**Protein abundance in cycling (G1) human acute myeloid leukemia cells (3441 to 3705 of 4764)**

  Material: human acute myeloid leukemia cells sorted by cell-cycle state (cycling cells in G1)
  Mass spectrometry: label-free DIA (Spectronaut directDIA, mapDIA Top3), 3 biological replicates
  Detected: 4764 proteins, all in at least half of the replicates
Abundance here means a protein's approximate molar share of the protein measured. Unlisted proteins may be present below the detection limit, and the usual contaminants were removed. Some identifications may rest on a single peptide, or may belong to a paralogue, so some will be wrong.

LanC-like protein 2 (LANCL2): 21 ppm; Cytochrome c oxidase assembly factor 6 homolog (COA6): 21 ppm; mRNA-decapping enzyme 1A (DCP1A): 20 ppm; BRCA2-interacting transcriptional repressor EMSY (EMSY): 20 ppm; Zinc finger protein 148 (ZNF148): 20 ppm; p21-activated protein kinase-interacting protein 1 (PAK1IP1): 20 ppm; Golgi to ER traffic protein 4 homolog (GET4): 20 ppm; TBC1 domain family member 23 (TBC1D23): 20 ppm; Golgin subfamily A member 3 (GOLGA3): 20 ppm; RING-type E3 ubiquitin-protein ligase PPIL2 (PPIL2): 20 ppm.
Lipid scramblase CLPTM1L (CLPTM1L): 20 ppm; Quinone oxidoreductase-like protein 1 (CRYZL1): 20 ppm; BAG family molecular chaperone regulator 4 (BAG4): 20 ppm; Transcriptional repressor CTCF (CTCF): 20 ppm; Mechanosensitive cation channel TMEM63A (TMEM63A): 20 ppm; MRG/MORF4L-binding protein (MRGBP): 20 ppm; Protein SCAF11 (SCAF11): 20 ppm; CXXC-type zinc finger protein 1 (CXXC1): 20 ppm; DDB1- and CUL4-associated factor 13 (DCAF13): 20 ppm; U4/U6.U5 small nuclear ribonucleoprotein 27 kDa protein (SNRNP27): 20 ppm.
CREB-binding protein (CREBBP): 20 ppm; Origin recognition complex subunit 5 (ORC5): 20 ppm; Serine/threonine-protein kinase tousled-like 1 (TLK1): 20 ppm; N-acetylgalactosamine kinase (GALK2): 20 ppm; T-cell antigen CD7 (CD7): 20 ppm; Sterile alpha motif domain-containing protein 9 (SAMD9): 20 ppm; DNA excision repair protein ERCC-5 (ERCC5): 20 ppm; U3 small nucleolar RNA-associated protein NOL7 (NOL7): 20 ppm; Large ribosomal subunit protein mL54 (MRPL54): 20 ppm; Dedicator of cytokinesis protein 5 (DOCK5): 20 ppm.
COMM domain-containing protein 4 (COMMD4): 20 ppm; Protein AAR2 homolog (AAR2): 20 ppm; Protein sel-1 homolog 1 (SEL1L): 20 ppm; ATP synthase mitochondrial F1 complex assembly factor 2 (ATPAF2): 20 ppm; Peroxisomal acyl-coenzyme A oxidase 1 (ACOX1): 20 ppm; Lysophosphatidylcholine acyltransferase 1 (LPCAT1): 20 ppm; Dual specificity tyrosine-phosphorylation-regulated kinase 1A (DYRK1A): 20 ppm; CDKN2AIP N-terminal-like protein (CDKN2AIPNL): 20 ppm; GRAM domain-containing protein 4 (GRAMD4): 20 ppm; Zinc finger E-box-binding homeobox 2 (ZEB2): 20 ppm.
TATA-binding protein-associated factor 172 (BTAF1): 20 ppm; Activating signal cointegrator 1 complex subunit 2 (ASCC2): 20 ppm; Serine/threonine-protein phosphatase 2A 56 kDa regulatory subunit gamma isoform (PPP2R5C): 20 ppm; Arylsulfatase A (ARSA): 20 ppm; Thioredoxin, mitochondrial (TXN2): 20 ppm; Transcription elongation factor A protein-like 3 (TCEAL3): 20 ppm; Protein phosphatase 1 regulatory subunit 21 (PPP1R21): 20 ppm; AP2-associated protein kinase 1 (AAK1): 20 ppm; Telomere-associated protein RIF1 (RIF1): 20 ppm; Spastin (SPAST): 20 ppm.
REST corepressor 3 (RCOR3): 20 ppm; 3-oxoacyl-[acyl-carrier-protein] synthase, mitochondrial (OXSM): 19 ppm; DEP domain-containing mTOR-interacting protein (DEPTOR): 19 ppm; Pituitary tumor-transforming gene 1 protein-interacting protein (PTTG1IP): 19 ppm; Polyhomeotic-like protein 2 (PHC2): 19 ppm; Kinetochore-associated protein NSL1 homolog (NSL1): 19 ppm; Transmembrane emp24 domain-containing protein 3 (TMED3): 19 ppm; Vesicle transport protein SEC20 (BNIP1): 19 ppm; Mitochondrial adenyl nucleotide antiporter SLC25A25 (SLC25A25/SLC25A23): 19 ppm; Mitochondrial pyruvate carrier 1 (MPC1): 19 ppm.
Protein tyrosine phosphatase type IVA 2 (PTP4A2/PTP4A1): 19 ppm; Trafficking protein particle complex subunit 9 (TRAPPC9): 19 ppm; Myeloid leukemia factor 2 (MLF2): 19 ppm; Protein farnesyltransferase subunit beta (FNTB): 19 ppm; Tetratricopeptide repeat protein 19, mitochondrial (TTC19): 19 ppm; Transmembrane protein 126A (TMEM126A): 19 ppm; 60S ribosomal export protein NMD3 (NMD3): 19 ppm; Helicase SRCAP (SRCAP): 19 ppm; Abl interactor 2 (ABI2): 19 ppm; E3 ubiquitin-protein ligase Hakai (CBLL1): 19 ppm.
Pyrin and HIN domain-containing protein 1 (PYHIN1): 19 ppm; Small ribosomal subunit protein mS33 (MRPS33): 19 ppm; Vacuolar protein sorting-associated protein 8 homolog (VPS8): 19 ppm; Lysophosphatidylserine lipase ABHD12 (ABHD12): 19 ppm; Ral GTPase-activating protein subunit alpha-2 (RALGAPA2): 19 ppm; Mediator of RNA polymerase II transcription subunit 12 (MED12): 19 ppm; Dysbindin (DTNBP1): 19 ppm; Multifunctional procollagen lysine hydroxylase and glycosyltransferase LH3 (PLOD3): 19 ppm; Nuclear transcription factor Y subunit alpha (NFYA): 19 ppm; Transcription factor Sp3 (SP3): 19 ppm.
Isocitrate dehydrogenase [NAD] subunit gamma, mitochondrial (IDH3G): 19 ppm; Peptidyl-prolyl cis-trans isomerase-like 4 (PPIL4): 19 ppm; A-kinase anchor protein 8 (AKAP8): 19 ppm; Probable ATP-dependent RNA helicase DDX10 (DDX10): 19 ppm; Sec1 family domain-containing protein 2 (SCFD2): 19 ppm; Transmembrane protein 230 (TMEM230): 19 ppm; Tetratricopeptide repeat protein 27 (TTC27): 19 ppm; Regulator of G-protein signaling 14 (RGS14): 19 ppm; GA-binding protein subunit beta-1 (GABPB1): 19 ppm; MHC class II regulatory factor RFX1 (RFX1): 19 ppm.
Msx2-interacting protein (SPEN): 19 ppm; Ras-related protein Rap-2b (RAP2B): 19 ppm; Neutrophil elastase (ELANE): 19 ppm; Importin-8 (IPO8): 19 ppm; Signal recognition particle 19 kDa protein (SRP19): 19 ppm; Retinoic acid-induced protein 1 (RAI1): 19 ppm; COMM domain-containing protein 6 (COMMD6): 19 ppm; Protein furry homolog-like (FRYL): 19 ppm; Pre-mRNA-processing factor 39 (PRPF39): 19 ppm; Chromosome-associated kinesin KIF4A (KIF4A): 19 ppm.
Non-structural maintenance of chromosomes element 4 homolog A (NSMCE4A): 19 ppm; Forkhead box protein K2 (FOXK2): 19 ppm; FMR1-interacting protein NUFIP2 (NUFIP2): 19 ppm; Magnesium-dependent phosphatase 1 (MDP1): 19 ppm; RNA N(6)-adenosine-methyltransferase METTL16 (METTL16): 18 ppm; Splicing factor YJU2 (YJU2): 18 ppm; Transforming acidic coiled-coil-containing protein 1 (TACC1): 18 ppm; Ubiquitin conjugation factor E4 B (UBE4B): 18 ppm; NLR family member X1 (NLRX1): 18 ppm; Lipid droplet-regulating VLDL assembly factor AUP1 (AUP1): 18 ppm.
Nectin-1 (NECTIN1): 18 ppm; Ribosomal RNA-processing protein 7 homolog A (RRP7A): 18 ppm; DNA polymerase subunit gamma-1 (POLG): 18 ppm; COP9 signalosome complex subunit 7a (COPS7A): 18 ppm; Arginyl-tRNA--protein transferase 1 (ATE1): 18 ppm; Suppressor of SWI4 1 homolog (PPAN): 18 ppm; Probable RNA-binding protein 19 (RBM19): 18 ppm; Carabin (TBC1D10C): 18 ppm; Presenilin-1 (PSEN1): 18 ppm; U3 small nucleolar ribonucleoprotein protein MPP10 (MPHOSPH10): 18 ppm.
HAUS augmin-like complex subunit 5 (HAUS5): 18 ppm; DnaJ homolog subfamily C member 17 (DNAJC17): 18 ppm; Phosphatidylinositol-3-phosphate phosphatase MTMR1 (MTMR1): 18 ppm; Kynureninase (KYNU): 18 ppm; Tyrosyl-DNA phosphodiesterase 2 (TDP2): 18 ppm; Tumor necrosis factor receptor type 1-associated DEATH domain protein (TRADD): 18 ppm; Elongator complex protein 4 (ELP4): 18 ppm; Zinc finger CCHC domain-containing protein 3 (ZCCHC3): 18 ppm; Cell division cycle protein 23 homolog (CDC23): 18 ppm; Disintegrin and metalloproteinase domain-containing protein 8 (ADAM8): 18 ppm.
Protein TMED8 (TMED8): 18 ppm; Deoxyhypusine synthase (DHPS): 18 ppm; ERI1 exoribonuclease 3 (ERI3): 18 ppm; Proteasome activator complex subunit 4 (PSME4): 18 ppm; Ribonuclease P protein subunit p38 (RPP38): 18 ppm; Arylsulfatase B (ARSB): 18 ppm; Zinc finger protein 687 (ZNF687): 18 ppm; Heat shock protein beta-1 (HSPB1): 18 ppm; MOB kinase activator 3A (MOB3A): 18 ppm; Cytosolic iron-sulfur assembly component 2B (CIAO2B): 18 ppm.
Small ribosomal subunit protein uS12m (MRPS12): 18 ppm; E3 ubiquitin-protein ligase RNF220 (RNF220): 18 ppm; Renin receptor (ATP6AP2): 18 ppm; U5 small nuclear ribonucleoprotein TSSC4 (TSSC4): 18 ppm; Cell cycle checkpoint control protein RAD9A (RAD9A): 18 ppm; Integrator complex subunit 6 (INTS6): 18 ppm; Perilipin-2 (PLIN2): 18 ppm; Integrator complex subunit 2 (INTS2): 18 ppm; Phosphatidylserine synthase 1 (PTDSS1): 18 ppm; UPF0488 protein C8orf33 (C8orf33): 18 ppm.
Large ribosomal subunit protein bL34m (MRPL34): 18 ppm; Transmembrane and ubiquitin-like domain-containing protein 1 (TMUB1): 18 ppm; Myosin light chain 6B (MYL6B): 18 ppm; Arylamine N-acetyltransferase 1 (NAT1): 18 ppm; Protein S100-A1 (S100A1): 17 ppm; Transcription initiation factor TFIID subunit 4 (TAF4): 17 ppm; Iron-sulfur clusters transporter ABCB7, mitochondrial (ABCB7): 17 ppm; NADH dehydrogenase [ubiquinone] 1 alpha subcomplex assembly factor 4 (NDUFAF4): 17 ppm; Huntingtin-interacting protein K (HYPK): 17 ppm; Glutaminyl-peptide cyclotransferase-like protein (QPCTL): 17 ppm.
Bromodomain-containing protein 7 (BRD7): 17 ppm; Cytosolic 5'-nucleotidase 3A (NT5C3A): 17 ppm; Zinc finger protein 574 (ZNF574): 17 ppm; Ubiquitin-like protein 5 (UBL5): 17 ppm; Caspase-4 (CASP4): 17 ppm; DnaJ homolog subfamily C member 1 (DNAJC1): 17 ppm; Cerebral cavernous malformations 2 protein (CCM2): 17 ppm; Protein SSXT (SS18): 17 ppm; Origin recognition complex subunit 4 (ORC4): 17 ppm; Vesicle transport through interaction with t-SNAREs homolog 1B (VTI1B): 17 ppm.
Glutamate--cysteine ligase regulatory subunit (GCLM): 17 ppm; BLOC-1-related complex subunit 5 (BORCS5): 17 ppm; 5-formyltetrahydrofolate cyclo-ligase (MTHFS): 17 ppm; Coiled-coil domain-containing protein 9 (CCDC9): 17 ppm; Histone-lysine N-methyltransferase SMYD3 (SMYD3): 17 ppm; Vesicle transport protein USE1 (USE1): 17 ppm; F-box only protein 7 (FBXO7): 17 ppm; Branched-chain alpha-ketoacid dehydrogenase kinase (BCKDK): 17 ppm; Transcription initiation factor TFIID subunit 6 (TAF6): 17 ppm; WD repeat-containing protein 37 (WDR37): 17 ppm.
Cyclin-dependent kinase 7 (CDK7): 17 ppm; WW domain-binding protein 2 (WBP2): 17 ppm; Tetratricopeptide repeat protein 9C (TTC9C): 17 ppm; CREB-regulated transcription coactivator 2 (CRTC2): 17 ppm; Charged multivesicular body protein 1b (CHMP1B): 17 ppm; Myeloid cell nuclear differentiation antigen (MNDA): 17 ppm; Golgin subfamily B member 1 (GOLGB1): 17 ppm; G patch domain-containing protein 11 (GPATCH11): 17 ppm; 3-oxoacyl-[acyl-carrier-protein] reductase (CBR4): 17 ppm; Stromal cell-derived factor 2-like protein 1 (SDF2L1): 17 ppm.
Thioredoxin reductase-like selenoprotein T (SELENOT): 17 ppm; E3 ubiquitin-protein ligase ARIH2 (ARIH2): 17 ppm; Protein THEMIS2 (THEMIS2): 17 ppm; NADPH-dependent 3-demethoxyubiquinone 3-hydroxylase, mitochondrial (COQ7): 17 ppm; Ataxin-2 (ATXN2): 17 ppm; RING finger protein unkempt homolog (UNK): 17 ppm; Ubiquitin-associated domain-containing protein 2 (UBAC2): 17 ppm; Sulfotransferase 1A1 (SULT1A1): 17 ppm; Lipase maturation factor 2 (LMF2): 17 ppm; ADP-ribosylation factor-like protein 6-interacting protein 4 (ARL6IP4): 17 ppm.
Autophagy-related protein 2 homolog A (ATG2A): 17 ppm; 60S ribosome subunit biogenesis protein NIP7 homolog (NIP7): 17 ppm; Calpastatin (CAST): 17 ppm; Trafficking protein particle complex subunit 5 (TRAPPC5): 17 ppm; Dual E2 ubiquitin-conjugating enzyme/E3 ubiquitin-protein ligase BIRC6 (BIRC6): 16 ppm; Zinc finger protein 384 (ZNF384): 16 ppm; HEAT repeat-containing protein 5B (HEATR5B): 16 ppm; Mediator of RNA polymerase II transcription subunit 1 (MED1): 16 ppm; Uridine diphosphate glucose pyrophosphatase NUDT14 (NUDT14): 16 ppm; Constitutive coactivator of peroxisome proliferator-activated receptor gamma (FAM120B): 16 ppm.
KRR1 small subunit processome component homolog (KRR1): 16 ppm; Caspase-7 (CASP7): 16 ppm; Lysine-specific demethylase 9 (RSBN1): 16 ppm; Tapasin-related protein (TAPBPL): 16 ppm; Glycine cleavage system H protein, mitochondrial (GCSH): 16 ppm; Dolichol-phosphate mannosyltransferase subunit 3 (DPM3): 16 ppm; Maleylacetoacetate isomerase (GSTZ1): 16 ppm; Syntaxin-12 (STX12): 16 ppm; Charged multivesicular body protein 3 (CHMP3): 16 ppm; Histone-lysine N-methyltransferase 2A (KMT2A): 16 ppm.
Neutral cholesterol ester hydrolase 1 (NCEH1): 16 ppm; Damage-control phosphatase ARMT1 (ARMT1): 16 ppm; Mapk-regulated corepressor-interacting protein 1 (MCRIP1): 16 ppm; Iron-sulfur cluster assembly enzyme ISCU (ISCU): 16 ppm; Protein PAT1 homolog 1 (PATL1): 16 ppm; Transcription initiation factor IIE subunit beta (GTF2E2): 16 ppm; Transcription factor 12 (TCF12): 16 ppm; RILP-like protein 2 (RILPL2): 16 ppm; Protein KHNYN (KHNYN): 16 ppm; Small ribosomal subunit protein uS11m (MRPS11): 16 ppm.
Intraflagellar transport protein 57 homolog (IFT57): 16 ppm; Syntaxin-8 (STX8): 16 ppm; Aminomethyltransferase, mitochondrial (AMT): 16 ppm; Inositol 1,4,5-triphosphate receptor associated 2 (IRAG2): 16 ppm; Protein MIS12 homolog (MIS12): 16 ppm; Acidic fibroblast growth factor intracellular-binding protein (FIBP): 16 ppm; Katanin p60 ATPase-containing subunit A1 (KATNA1): 16 ppm; DNA repair protein XRCC4 (XRCC4): 16 ppm; Charged multivesicular body protein 2b (CHMP2B): 16 ppm; Rab5 GDP/GTP exchange factor (RABGEF1): 16 ppm.
Mediator of RNA polymerase II transcription subunit 23 (MED23): 16 ppm; Solute carrier family 2, facilitated glucose transporter member 5 (SLC2A5): 16 ppm; Methylglutaconyl-CoA hydratase, mitochondrial (AUH): 16 ppm; Mitochondrial ornithine transporter 1 (SLC25A15): 16 ppm; N-acetylgalactosamine-6-sulfatase (GALNS): 16 ppm; Brefeldin A-inhibited guanine nucleotide-exchange protein 2 (ARFGEF2): 16 ppm; ADP-ribosylation factor-binding protein GGA3 (GGA3): 16 ppm; E3 ubiquitin-protein ligase RNF181 (RNF181): 16 ppm; PHD finger protein 14 (PHF14): 16 ppm; Sideroflexin-4 (SFXN4): 16 ppm.
Zinc finger protein 320 (ZNF320/ZNF888/ZNF28/…): 16 ppm; PHD finger protein 21A (PHF21A): 16 ppm; Lysine-specific demethylase PHF2 (PHF2): 16 ppm; TNF receptor-associated factor 6 (TRAF6): 15 ppm; Phosphatidylcholine transfer protein (PCTP): 15 ppm; Bifunctional UDP-N-acetylglucosamine 2-epimerase/N-acetylmannosamine kinase (GNE): 15 ppm; Integrator complex subunit 10 (INTS10): 15 ppm; Probable U3 small nucleolar RNA-associated protein 11 (UTP11): 15 ppm; Occludin (OCLN): 15 ppm; Fructose-2,6-bisphosphatase TIGAR (TIGAR): 15 ppm.
Protein arginine N-methyltransferase 3 (PRMT3): 15 ppm; Zinc transporter 7 (SLC30A7): 15 ppm; THAP domain-containing protein 11 (THAP11): 15 ppm; Nonsense-mediated mRNA decay factor SMG9 (SMG9): 15 ppm; Protein EVI2B (EVI2B): 15 ppm.